# Pleurotus ostreatus PLEOSDRAFT_1040703 Adenosylmethionine decarboxylase

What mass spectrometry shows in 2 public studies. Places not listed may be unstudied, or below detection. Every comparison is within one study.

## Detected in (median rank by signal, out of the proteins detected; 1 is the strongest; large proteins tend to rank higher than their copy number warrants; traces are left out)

- cultured cells: #1700 of 3500 (2 studies, 1400 to 1900)

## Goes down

- Pleurotus ostreatus mycelium grown in submerged culture; xylose only vs glucose only as carbon source: 3x (n=2)
- Pleurotus ostreatus mycelium grown in submerged culture; 70% glucose/30% xylose vs glucose only as carbon source: 1.8x (n=2)